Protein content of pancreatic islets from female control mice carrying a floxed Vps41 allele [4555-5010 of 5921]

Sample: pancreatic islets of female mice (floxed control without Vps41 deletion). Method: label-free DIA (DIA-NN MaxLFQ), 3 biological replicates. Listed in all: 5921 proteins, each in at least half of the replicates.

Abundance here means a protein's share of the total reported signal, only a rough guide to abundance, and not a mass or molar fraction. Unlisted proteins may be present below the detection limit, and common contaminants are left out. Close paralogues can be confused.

| gene | amount (ppm) |
| --- | --- |
| Lrch4 | 8.9 |
| Cnot10 | 8.9 |
| Chmp4c | 8.9 |
| Zc2hc1a | 8.9 |
| Nfatc2 | 8.9 |
| Rtf1 | 8.9 |
| Cdc42bpg | 8.9 |
| Csnk1g3 | 8.9 |
| Senp7 | 8.8 |
| Pxn | 8.8 |
| Ly6c1 | 8.8 |
| Iqcb1 | 8.8 |
| Slc27a1 | 8.8 |
| Ttc4 | 8.8 |
| Fsd1l | 8.8 |
| Pecam1 | 8.8 |
| Spp1 | 8.8 |
| Pygl | 8.8 |
| Crot | 8.8 |
| Exoc3l2 | 8.8 |
| Myd88 | 8.8 |
| Manbal | 8.8 |
| Nmt2 | 8.8 |
| Bzw2 | 8.8 |
| Cpb2 | 8.8 |
| Gm14685 | 8.7 |
| Sec14l4 | 8.7 |
| Gpr108 | 8.7 |
| Aktip | 8.7 |
| Serinc1 | 8.7 |
| Rimbp2 | 8.7 |
| Zfyve1 | 8.7 |
| Mad1l1 | 8.7 |
| Pals1 | 8.7 |
| Ormdl3 | 8.7 |
| Mrpl44 | 8.7 |
| Vrk3 | 8.7 |
| Phf3 | 8.7 |
| Zzef1 | 8.7 |
| Slc25a46 | 8.7 |
| Mylk | 8.7 |
| Them6 | 8.7 |
| Nkiras2 | 8.7 |
| Sap30l | 8.6 |
| Mtm1 | 8.6 |
| Ppp6r2 | 8.6 |
| Fbxo4 | 8.6 |
| Eps15 | 8.6 |
| Cbl | 8.6 |
| Ccdc92 | 8.6 |
| Traf6 | 8.6 |
| Dpysl5 | 8.6 |
| Bad | 8.6 |
| Nfx1 | 8.6 |
| Atp1a4 | 8.6 |
| Focad | 8.6 |
| Cwc15 | 8.6 |
| Cic | 8.5 |
| Mrps21 | 8.5 |
| Atrx | 8.5 |
| Smpd3 | 8.5 |
| Rrm2b | 8.5 |
| Dnaaf5 | 8.5 |
| Maco1 | 8.5 |
| Nlrx1 | 8.5 |
| Pold2 | 8.5 |
| Fmo2 | 8.5 |
| Pum2 | 8.5 |
| Abhd17b | 8.4 |
| Eif2d | 8.4 |
| Vps8 | 8.4 |
| Efcab14 | 8.4 |
| Exd2 | 8.4 |
| Dbn1 | 8.4 |
| Tbc1d10b | 8.4 |
| Pank4 | 8.4 |
| Rab19 | 8.4 |
| Tmf1 | 8.4 |
| Pdcd2 | 8.4 |
| Uxs1 | 8.4 |
| Adnp | 8.4 |
| Man1b1 | 8.4 |
| Nudt8 | 8.4 |
| Upf2 | 8.4 |
| Irak1 | 8.4 |
| Timp2 | 8.3 |
| Wdr33 | 8.3 |
| Rap2b | 8.3 |
| Pex39 | 8.3 |
| Utp3 | 8.3 |
| Olfm3 | 8.3 |
| Cep131 | 8.3 |
| Furin | 8.3 |
| Ubr1 | 8.3 |
| Wdr6 | 8.3 |
| Itsn1 | 8.3 |
| Ivns1abp | 8.3 |
| Pus10 | 8.3 |
| Wapl | 8.3 |
| Fbn1 | 8.3 |
| Tbc1d7 | 8.3 |
| Fscn1 | 8.3 |
| Nipbl | 8.3 |
| Nol7 | 8.3 |
| Svil | 8.3 |
| Mical3 | 8.3 |
| Synm | 8.3 |
| Zmynd8 | 8.3 |
| Ablim1 | 8.2 |
| Paox | 8.2 |
| Ftsj3 | 8.2 |
| Acot8 | 8.2 |
| Uap1 | 8.2 |
| Pdlim7 | 8.2 |
| Aplp1 | 8.2 |
| Cygb | 8.2 |
| Dip2b | 8.2 |
| Bbs9 | 8.2 |
| Msh6 | 8.2 |
| Plekhb2 | 8.2 |
| Traf3 | 8.2 |
| Ranbp10 | 8.2 |
| Ca4 | 8.2 |
| mt-Nd2 | 8.2 |
| Akt2 | 8.2 |
| Aifm2 | 8.2 |
| Arhgef11 | 8.2 |
| Armh3 | 8.1 |
| Ubl7 | 8.1 |
| Rab11fip1 | 8.1 |
| Bcas3 | 8.1 |
| Crat | 8.1 |
| Cpt1c | 8.1 |
| Pcnt | 8.1 |
| Kcnk16 | 8.1 |
| Gcnt7 | 8.1 |
| Tpmt | 8.1 |
| Rnf181 | 8.1 |
| Mepce | 8.1 |
| Sde2 | 8.1 |
| Bloc1s3 | 8.1 |
| Pabir1 | 8.1 |
| Pard3 | 8.1 |
| Stard7 | 8.1 |
| Scin | 8.1 |
| Ciao2a | 8.1 |
| Apof | 8 |
| Ces1c/Ces1d | 8 |
| Rbm12b2 | 8 |
| Usf1 | 8 |
| Rnf170 | 8 |
| Sorcs2 | 8 |
| Ints6 | 8 |
| Limd1 | 8 |
| Pak1ip1 | 8 |
| Sugp1 | 8 |
| Rtn4 | 8 |
| Rspo4 | 8 |
| Golt1b | 8 |
| Jam3 | 7.9 |
| Ppil4 | 7.9 |
| Edc3 | 7.9 |
| Tex2 | 7.9 |
| Palm | 7.9 |
| Hmgcr | 7.9 |
| Ap3m2 | 7.9 |
| Wdr47 | 7.9 |
| Brd3/Brd4 | 7.9 |
| Atm | 7.9 |
| Mpdz | 7.9 |
| Rabgap1 | 7.9 |
| Mrtfb | 7.8 |
| Ndrg2 | 7.8 |
| Sfxn5 | 7.8 |
| Psmd10 | 7.8 |
| Dpf3 | 7.8 |
| Spryd3 | 7.8 |
| Mrpl3 | 7.8 |
| Ankle2 | 7.8 |
| Myof | 7.8 |
| Zyx | 7.8 |
| Snca | 7.8 |
| Gk | 7.8 |
| Prpf18 | 7.8 |
| Znf516 | 7.8 |
| Tbc1d13 | 7.8 |
| Slc6a17 | 7.8 |
| Ccdc134 | 7.8 |
| Stard3nl | 7.7 |
| Zfyve19 | 7.7 |
| Ahi1 | 7.7 |
| Tnrc6b | 7.7 |
| Epb41l4b | 7.7 |
| Jmjd6 | 7.7 |
| Large2 | 7.7 |
| Med23 | 7.7 |
| Ano6 | 7.7 |
| Nf1 | 7.7 |
| Terf2 | 7.7 |
| Yif1a | 7.7 |
| Tdrd3 | 7.6 |
| Mier1 | 7.6 |
| Tcp11l1 | 7.6 |
| Smyd5 | 7.6 |
| Rmnd5a | 7.6 |
| Sppl2a | 7.6 |
| Maea | 7.6 |
| Dennd1a | 7.6 |
| Suds3 | 7.6 |
| Unk | 7.6 |
| Rfx3 | 7.6 |
| Pkp2 | 7.6 |
| Plvap | 7.6 |
| Phkb | 7.6 |
| Dtx3l | 7.5 |
| Cyp4v2 | 7.5 |
| Dohh | 7.5 |
| Pip5k1c | 7.5 |
| Pex11b | 7.5 |
| Insr | 7.5 |
| Nudt19 | 7.5 |
| Fer | 7.5 |
| Slc9a1 | 7.5 |
| Taf10 | 7.5 |
| Fbxl16 | 7.5 |
| Sat2 | 7.5 |
| Rbck1 | 7.5 |
| Dcxr | 7.5 |
| Galnt4 | 7.5 |
| Mgat5 | 7.5 |
| Wwp2 | 7.5 |
| Ube2g1 | 7.5 |
| Cmc1 | 7.5 |
| Rbms1 | 7.5 |
| Nelfa | 7.5 |
| Luzp1 | 7.4 |
| Npnt | 7.4 |
| App | 7.4 |
| Limd2 | 7.4 |
| Slc25a32 | 7.4 |
| Cd68 | 7.4 |
| Spast | 7.4 |
| Atl1 | 7.4 |
| Emg1 | 7.4 |
| Ankhd1 | 7.4 |
| Pzp | 7.4 |
| Cd36 | 7.4 |
| Usp24 | 7.4 |
| Ccdc186 | 7.3 |
| Robo2 | 7.3 |
| Abca2 | 7.3 |
| Phc2 | 7.3 |
| Mpped2 | 7.3 |
| Rbm33 | 7.3 |
| Trmt1 | 7.3 |
| Stk16 | 7.3 |
| Vps26c | 7.3 |
| Jtb | 7.3 |
| Cnot4 | 7.3 |
| Dhx36 | 7.3 |
| Ddx41 | 7.3 |
| Dcp1a | 7.3 |
| Prkag1 | 7.3 |
| Trim9 | 7.3 |
| Wdr24 | 7.3 |
| Tex10 | 7.3 |
| Apbb1 | 7.3 |
| Camk1 | 7.3 |
| Ascc1 | 7.3 |
| Agpat4 | 7.3 |
| Parp9 | 7.2 |
| Ptpn2 | 7.2 |
| Txnl4a | 7.2 |
| Srr | 7.2 |
| Exosc10 | 7.2 |
| Ndst1 | 7.2 |
| Vps37a | 7.2 |
| Ppp2r5b | 7.2 |
| Dyrk1a | 7.2 |
| Tbk1 | 7.2 |
| Ypel5 | 7.2 |
| Snx7 | 7.2 |
| Mrpl22 | 7.2 |
| Mrps7 | 7.2 |
| Srpk1 | 7.2 |
| Rbm27 | 7.2 |
| Msh2 | 7.2 |
| Nol11 | 7.1 |
| Dagla | 7.1 |
| Ctbp2 | 7.1 |
| Atg2b | 7.1 |
| Tent5a | 7.1 |
| Aldoart2 | 7.1 |
| Dxo | 7.1 |
| Cdc37l1 | 7.1 |
| Dcx | 7 |
| Vdr | 7 |
| Mtss2 | 7 |
| Oard1 | 7 |
| Xdh | 7 |
| Specc1l | 7 |
| Slc37a1 | 7 |
| Arhgef5 | 7 |
| Slc4a10 | 7 |
| Ppwd1 | 7 |
| Tefm | 7 |
| Mrps5 | 7 |
| Phldb2 | 7 |
| Pom121 | 6.9 |
| Prcc | 6.9 |
| Snx16 | 6.9 |
| Ppp1r9a | 6.9 |
| Lrch3 | 6.9 |
| Efnb1 | 6.9 |
| Mcm2 | 6.9 |
| Map2k7 | 6.9 |
| Wdr45 | 6.9 |
| Mblac1 | 6.9 |
| Pakap | 6.8 |
| Spp2 | 6.8 |
| Lmcd1 | 6.8 |
| Retreg2 | 6.8 |
| Smyd3 | 6.8 |
| Ehbp1 | 6.8 |
| Rnf113a2 | 6.8 |
| B9d2 | 6.8 |
| Cartpt | 6.8 |
| Lig3 | 6.8 |
| Tubal3 | 6.8 |
| Ell | 6.8 |
| Grb7 | 6.8 |
| Ncor1 | 6.8 |
| Aagab | 6.8 |
| Napsa | 6.7 |
| Mgmt | 6.7 |
| Sec16b | 6.7 |
| Ulk3 | 6.7 |
| Nr2c2 | 6.7 |
| Gnb5 | 6.7 |
| B3GNT2 | 6.7 |
| Lrp1 | 6.7 |
| Prkdc | 6.7 |
| Tbc1d24 | 6.7 |
| Eogt | 6.7 |
| Mphosph10 | 6.7 |
| Arhgap35 | 6.6 |
| Gse1 | 6.6 |
| Nkx2-2 | 6.6 |
| Galt | 6.6 |
| Asap1 | 6.6 |
| Fgg | 6.6 |
| Ugdh | 6.6 |
| Plekhf2 | 6.6 |
| 0610040J01Rik | 6.6 |
| Epb41l1 | 6.6 |
| Pafah2 | 6.6 |
| Htatip2 | 6.6 |
| Kcnma1 | 6.6 |
| Dnajc25 | 6.6 |
| Nid1 | 6.6 |
| Necab2 | 6.6 |
| Tmcc3 | 6.6 |
| Cacnb2 | 6.6 |
| Dnaaf10 | 6.6 |
| Pou2f1 | 6.6 |
| Ctsh | 6.6 |
| Zc3h14 | 6.6 |
| Tmem106b | 6.6 |
| Ythdc1 | 6.6 |
| Exoc6 | 6.6 |
| Rfx1 | 6.5 |
| Rfc2 | 6.5 |
| Mrps17 | 6.5 |
| Cadps2 | 6.5 |
| Hycc2 | 6.5 |
| Clcn5 | 6.5 |
| Fam20a | 6.5 |
| Rbm4 | 6.5 |
| Stom | 6.5 |
| Man2a2 | 6.5 |
| Sh3bgrl2 | 6.5 |
| Fry | 6.5 |
| Tmed11 | 6.5 |
| Spock3 | 6.5 |
| Sun2 | 6.5 |
| Ints14 | 6.5 |
| Tm2d2 | 6.5 |
| Dhrsx | 6.4 |
| Isca1 | 6.4 |
| Gnl3 | 6.4 |
| Lmtk2 | 6.4 |
| Mcam | 6.4 |
| Rnf130 | 6.4 |
| Fnbp4 | 6.4 |
| Zfand2b | 6.4 |
| Armcx2 | 6.4 |
| Upf3b | 6.4 |
| Kcmf1 | 6.4 |
| Tmem68 | 6.4 |
| Dicer1 | 6.4 |
| Bace1 | 6.4 |
| Basp1 | 6.3 |
| Hltf | 6.3 |
| Paxbp1 | 6.3 |
| Cd44 | 6.3 |
| Taf4 | 6.3 |
| Mrpl48 | 6.3 |
| Bcap29 | 6.3 |
| Prpf39 | 6.3 |
| Myo5b | 6.3 |
| Fgfr1op2 | 6.3 |
| Adck5 | 6.3 |
| Nol9 | 6.3 |
| Ahnak2 | 6.2 |
| Mrps9 | 6.2 |
| Bloc1s4 | 6.2 |
| Gtpbp8 | 6.2 |
| Ndel1 | 6.2 |
| Nfkbib | 6.2 |
| Bcl10 | 6.2 |
| Naa80 | 6.2 |
| Fbxo38 | 6.2 |
| Ikbkb | 6.2 |
| Rap2a | 6.2 |
| Lrrc1 | 6.2 |
| Aldh3b1 | 6.2 |
| Ift56 | 6.2 |
| Mfge8 | 6.2 |
| Fkbp1b | 6.2 |
| Abcc4 | 6.2 |
| Mgrn1 | 6.1 |
| Ccnl1 | 6.1 |
| 2900026A02Rik | 6.1 |
| Itga2 | 6.1 |
| Ric8b | 6.1 |
| Pex10 | 6.1 |
| Slc41a3 | 6.1 |
| Tmem102 | 6.1 |
| Lipa | 6.1 |
| Gucy1b1 | 6.1 |
| Aup1 | 6.1 |
| Lyar | 6.1 |
| F8a1 | 6.1 |
| Setd1a | 6.1 |
| Lrrc8a | 6.1 |
| H2-Eb1 | 6 |
| Slc11a2 | 6 |
| Dera | 6 |
| Slc17a5 | 6 |
| Atg4a | 6 |
| Olfml3 | 6 |
| Znf800 | 6 |
| 2410002F23Rik | 6 |
| Psmg4 | 6 |
| Abi2 | 6 |
| Pcid2 | 6 |